# CTHT_0027020 NAD-specific glutamate dehydrogenase, Chaetomium thermophilum

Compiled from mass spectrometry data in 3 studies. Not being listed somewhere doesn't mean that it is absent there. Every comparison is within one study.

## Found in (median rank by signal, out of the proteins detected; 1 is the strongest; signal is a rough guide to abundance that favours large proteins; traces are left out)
• mycelium; rank 12 of 3700 (1 study)
• cultured cells; rank 220 of 5000 (1 study)

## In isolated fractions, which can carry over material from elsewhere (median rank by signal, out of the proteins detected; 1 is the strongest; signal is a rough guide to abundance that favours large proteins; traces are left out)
• cultured cells, high-molecular-weight SEC fractions; rank 5 of 3000 (1 study)